## Endoribonuclease Dicer (Dicer1), Mus musculus

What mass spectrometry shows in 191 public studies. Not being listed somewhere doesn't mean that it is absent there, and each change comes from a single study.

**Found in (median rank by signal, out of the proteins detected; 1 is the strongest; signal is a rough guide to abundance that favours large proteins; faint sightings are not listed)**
• embryo head  #440 of 7400 (1 study)
• anterior presomitic mesoderm  #970 of 7500 (1 study)
• somites  #1000 of 7500 (1 study)
• posterior presomitic mesoderm  #1100 of 7400 (1 study)
• head  #1300 of 5800 (1 study)
• MIN6 cells  #1600 of 8300 (1 study)
• late 1-cell embryo  #1300 of 5200 (2 studies, 760 to 1800)
• B16-F10 cells  #1600 of 7400 (1 study)
• cortical neurons (Mus musculus with West Nile virus)  #1300 of 4800 (1 study)
• blood progenitor cells  #1700 of 8300 (1 study)
• spermatocytes  #1600 of 7000 (1 study)
• cortical GFP-negative cells  #1300 of 4700 (1 study)
• retinal progenitor cells  #1400 of 4700 (1 study)
• neocortex  #1500 of 5100 (1 study)
• MII oocytes  #1600 of 5200 (3 studies, 1300 to 2100)
• embryo  #1600 of 5400 (2 studies)
• E0771 cells  #1700 of 6000 (1 study)
• B cells  #2000 of 7000 (2 studies, 580 to 3500)
• spermatogonia  #1900 of 5900 (2 studies, 1700 to 2100)
• spinal cord macrophages  #2300 of 8400 (1 study)
• gastruloids  #1800 of 5000 (1 study)
• mini-oocytes  #2000 of 6000 (1 study)
• testis  #2400 of 7800 (4 studies, 1300 to 4800)
• colon epithelial cells  #2400 of 7700 (1 study)
• oocytes  #1700 of 3800 (4 studies, 1300 to 2700)
• pluripotent stem cells  #2500 of 7000 (1 study)
• tenocytes  #2400 of 6200 (1 study)
• neural stem cells  #2400 of 6200 (2 studies, 2000 to 2800)
• Th2 cells  #2600 of 7200 (2 studies, 2400 to 2800)
• full-grown oocytes  #2000 of 3800 (2 studies, 1800 to 2200)
• lymph node T cells  #2700 of 7000 (1 study)
• CGR8 cells  #2600 of 6000 (1 study)
• Th17 cells  #2600 of 6000 (1 study)
• bEnd.3 cells  #2600 of 5600 (1 study)
• mast cells  #2800 of 6600 (1 study)
• 1-cell embryo  #1700 of 2500 (1 study)
• late 2-cell embryo  #2500 of 5200 (2 studies, 2000 to 3000)
• podocytes  #3000 of 7400 (1 study)
• small intestine  #2900 of 6900 (1 study)
• activated B cells  #3200 of 7800 (2 studies, 2700 to 3600)
• embryonic stem cells  #2600 of 5100 (22 studies, middle half 2100 to 3000)
• MutuDC cells  #3000 of 6400 (1 study)
• activated CD4+ T cells  #2600 of 4600 (2 studies, 2500 to 2600)
• bone marrow-derived macrophages  #3100 of 6500 (3 studies, 2800 to 4300)
• LM3 cells  #2900 of 5800 (1 study)
• hippocampal neurons  #3500 of 8000 (1 study)
• Hepa 1-6 cells  #3500 of 7800 (1 study)
• Ba/F3 cells  #2800 of 4900 (1 study)
• cortical neurons  #3100 of 5800 (6 studies, 1800 to 4100)
• MH22a cells  #3200 of 6300 (1 study)
• embryonic fibroblasts  #3300 of 6700 (11 studies, middle half 2900 to 4100)
• neuroblastoma tumor  #3700 of 8200 (2 studies, 3600 to 3800)
• liver  #3300 of 6500 (20 studies, middle half 2900 to 4000)
• IMG microglial cells  #3700 of 7700 (2 studies, 1900 to 5400)
• cardiac outflow tract  #3300 of 6200 (1 study)
• activated splenocytes  #3000 of 5000 (1 study)
• retina  #3700 of 7300 (1 study)
• Neuro-2a cells  #3600 of 7200 (2 studies, 2600 to 4700)
• cytotoxic T cells  #3500 of 6700 (4 studies, 3300 to 3800)
• preosteoclasts  #3300 of 5600 (1 study)
• pancreas  #3200 of 5300 (2 studies, 1600 to 4800)
• embryonic cerebral cortex  #3500 of 6200 (2 studies, 3300 to 3600)
• iKras PDAC cells  #3200 of 5100 (1 study)
• microglia  #3700 of 6800 (4 studies, 2600 to 5500)
• round spermatids  #3600 of 6100 (2 studies, 2700 to 4400)
• pancreatic epithelial cells  #3400 of 5400 (1 study)
• ML-1 cells  #3900 of 7000 (1 study)
• pancreatic islets  #4400 of 8500 (2 studies, 3200 to 5500)
• T cells  #3900 of 6800 (2 studies, 3800 to 4000)
• AML cells  #3600 of 5600 (1 study)
• CD8+ T cells  #4100 of 7400 (6 studies, 2600 to 5300)
• pancreatic cancer cells  #4100 of 7100 (1 study)
• kidney  #4500 of 8700 (2 studies, 4500 to 4600)
• C2C12 cells  #4100 of 7200 (1 study)
• muscle stem cells  #4000 of 6900 (1 study)
• small cell lung cancer cells  #3700 of 5700 (1 study)
• spinal cord neural stem cells  #3600 of 5400 (1 study)
• dorsal root ganglion  #4600 of 8800 (2 studies, 4400 to 4900)
• glomeruli  #5000 of 9700 (1 study)
• colon epithelium (Mus musculus with Citrobacter rodentium)  #4000 of 6300 (1 study)
• bone marrow inflammatory monocytes  #4200 of 6700 (1 study)
• BV-2 cells  #4100 of 6200 (3 studies, 1400 to 5500)
• spleen  #5000 of 8800 (2 studies, 4200 to 5900)
• primary neurons  #5200 of 9200 (1 study)
• NIH-3T3 cells  #4400 of 6800 (3 studies, 2200 to 4600)
• fibroblasts  #5000 of 7900 (1 study)
• CD4+ T cells  #4900 of 7400 (3 studies, 3800 to 5300)
• striatum  #5400 of 8800 (1 study)
• thymus  #5200 of 8000 (1 study)
• cerebral cortex  #5800 of 8600 (1 study)
• lung  #6100 of 9100 (3 studies, 3800 to 6700)
• brain  #6300 of 9700 (2 studies, 6200 to 6400)

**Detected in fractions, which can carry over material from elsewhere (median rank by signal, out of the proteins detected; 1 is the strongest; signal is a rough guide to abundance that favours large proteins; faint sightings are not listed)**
• neocortex, 80S ribosomes  #370 of 2200 (1 study)

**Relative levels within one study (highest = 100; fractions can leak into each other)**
• late 1-cell embryo 100, MII oocytes 56, 4-cell embryo 46, blastocyst 34, down to 8-cell embryo 19
• liver 100, kidney 60, brain 52
• fractions of neural stem cells: cytosol 100, whole 60, nucleus 15

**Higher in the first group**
• primary B cells from mouse lymph nodes, activated in culture; rapamycin vs no rapamycin, both with anti-IgM + anti-CD40 + IL-4: 1.6× (n=3)
• primary B cells from mouse lymph nodes; activated vs naive: 2.7× (n=3)
• B cells purified from lymph nodes of adult C57BL/6 mice; anti-CD40 (40 h) vs naive: 1.6× (n=3)
• B cells purified from lymph nodes of adult C57BL/6 mice; anti-CD40 + IL-4 (40 h) vs naive: 2.2× (n=3)
• B cells purified from lymph nodes of adult C57BL/6 mice; anti-IgM (40 h) vs naive: 2.5× (n=3)
• B cells purified from lymph nodes of adult C57BL/6 mice; anti-IgM + anti-CD40 (40 h) vs naive: 2.6× (n=3); this study has 2 more such comparisons
• sorted CD45-intermediate B220-intermediate IgM-negative pro- and pre-B cell precursors from bone marrow of mice; leukemia with heterozygous mutant IL7R vs control pro/pre-B cells: 1.6× (n=3)
• CD8+ T cells from wild-type mice; CD3/CD28 stimulation for 48 h vs not stimulated, Foxk1 knockout: 2.3× (n=4)
• decellularized extracellular matrix of colon from mice; DSS colitis day 10 vs healthy: 3.7× (n=5)
• mouse embryonic fibroblasts and early iPSC colonies during reprogramming with Yamanaka factors; day 3 vs day 0 of reprogramming, wild-type: 1.6× (n=3)
• intestinal epithelial cells isolated from the colon of mice; wild-type Citrobacter rodentium infection vs uninfected: 1.3× (n=2)
• mouse oocytes and preimplantation embryos; late 1-cell embryo vs MII oocyte: 1.8× (n=3)
• quiescent primary lung fibroblasts from mice, grown to confluence in culture; 32 °C vs 37 °C, both in 350 mOsm/l medium: 1.4× (n=2)
• sorted blood reticulocytes of mice; Ypel5 conditional knockout vs wild type: 1.6× (n=3)
• sorted blood reticulocytes of mice; Ube2h conditional knockout (Vav1-Cre) vs wild type: 2.2× (n=3)
• sorted blood reticulocytes of mice; Maea conditional knockout (Vav1-Cre) vs wild type: 2.6× (n=2)
• sorted male germ cells from mouse testis; round spermatids vs late diplotene spermatocytes: 5.2× (n=3)

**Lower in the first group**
• splenic B cells from Cd23-cre mice activated for 24 h on CD40L-expressing feeder cells with IL-4; Eif4a1 knockout vs wild type: 1.6× (n=3)
• mouse Ba/F3 cells expressing FLT3-ITD with the insertion in the juxtamembrane domain; quizartinib (24 h) vs untreated: 1.8× (n=4)
• blastocysts from C57BL/6J female x PWK/PhJ male mice, cultured in vitro from 8-cell embryos vs full-grown oocytes of C57BL/6J female mice; blastocyst vs full-grown oocyte: 3.6× (n=2)
• brain of C57BL/6J mice; 4 weeks vs 1 week of age: 3.6× (n=9)
• mouse embryonic fibroblasts and early iPSC colonies during reprogramming with Yamanaka factors; CYLD-deficient vs wild-type, day 3 of reprogramming: 1.9× (n=3)
• mouse embryonic fibroblasts and early iPSC colonies during reprogramming with Yamanaka factors; CYLD-deficient vs wild-type, day 4 of reprogramming: 1.8× (n=3)
• cultured early preimplantation embryos of mice; cycloheximide (12 h) vs untreated (12 h): 1.9× (n=2)
• primary hepatocytes isolated from mouse liver, cultured; Lrrc58 siRNA B vs scramble siRNA: 1.6× (n=5)
• neutrophils differentiated from mouse Hoxb8 cells for 4 days vs mouse Hoxb8 cell-derived progenitors, before differentiation; day 4 neutrophils vs day 0 progenitors, control cells: 1.5× (n=3)
• kidney of C57BL/6J mice; 4 weeks vs 1 week of age: 2.6× (n=10)
• Slc33a1 knockout KPK mouse lung cancer cells; Slc33a1 knockout with empty vector vs Slc33a1 cDNA add-back: 1.4× (n=3)
• mouse oocytes and preimplantation embryos; late 2-cell embryo vs late 1-cell embryo: 3.3× (n=3)
• liver of C57BL/6J mice; 4 weeks vs 1 week of age: 1.6× (n=10)
• neocortex lysate of CD-1 mice; E15.5 vs E14: 1.6× (n=3)
• polysome fraction from neocortex of CD-1 mice; E17 vs E15.5: 2.7× (n=3)
• oocytes isolated from mouse ovaries; postnatal day 15 vs day 10: 1.5× (n=6)
• back skin of adult mice; imiquimod with vehicle gel vs vehicle gel only: 1.5× (n=6)
• sorted male germ cells from mouse testis; early diplotene vs late pachytene spermatocytes: 8.9× (n=3)
• splenic B cells from adult C57BL/6J mice; fluvastatin pre-treatment vs none, both LPS + IL-4 in cholesterol-free medium: 1.6× (n=4)

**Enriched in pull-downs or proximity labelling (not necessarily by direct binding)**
• anti-HA pull-downs from HA-Dicer mouse embryonic stem cells vs anti-IgG pull-downs from HA-Dicer mouse embryonic stem cells; HA-Dicer pull-down vs IgG control pull-down: 6.3× (n=2)
• streptavidin pull-downs with biotinylated RNA oligonucleotides from lysate of mouse NSC-34 cells; Biotin-pd7SK pull-down vs scrambled Biotin-scr control: 4.6× (n=3)
• nucleic acid affinity pull-downs from lysates of mouse RAW 264.7 macrophages; poly(A:U) vs poly(U): quantified only in poly(A:U) (n=4)

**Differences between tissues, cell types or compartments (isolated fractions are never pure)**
• Mus musculus; GFP-positive interneurons vs GFP-negative cells, both sham: 3× lower (n=6)
• Mus musculus nuclear extract; kidney vs liver, ZT4: 2× lower (n=3)
• Mus musculus nuclear extract; kidney vs liver, ZT7: 2.5× lower (n=3)
• Mus musculus nuclear extract; kidney vs liver, ZT10: 2.3× lower (n=3)
• Mus musculus; liver vs brain: 1.9× higher (n=2)
• Mus musculus nuclear extract; lung vs liver, ZT7: 2.5× lower (n=3)
• Mus musculus nuclear extract; lung vs liver, ZT10: 2.1× lower (n=3)
• mouse neural stem cells; nucleus vs whole cell input: 4× lower (n=4)
• mouse neural stem cells; nucleus vs cytosol: 6.9× lower (n=4)
• Mus musculus T-cell blasts; TIS vs parental cell lysate: 19× higher (n=3)
• Mus musculus T-cell blasts; exosomes vs parental cell lysate: 86× higher (n=3)
• Mus musculus T-cell blasts; TIS vs parental cell lysate: 26× higher (n=3)

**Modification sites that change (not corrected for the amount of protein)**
• S1464 phosphorylation (Q8R418): mouse embryonic stem cells grown in SILAC medium; cisplatin (5 µM, 4 h) vs untreated: 1.8× higher (n=6)
• S1464 phosphorylation (Q8R418): mouse embryonic stem cells grown in SILAC medium; etoposide (0.5 µM, 4 h) vs untreated: 2.9× higher (n=2)
• S1466 phosphorylation (Q8R418): Erk1-knockout, Erk2-null mouse embryonic stem cells expressing analogue-sensitive Erk2 Q103A and inducible cRAF-ErT2; 4OHT induction of cRAF-ErT2 (2 h) vs non-induced, both with DMSO: 2.9× higher (n=3)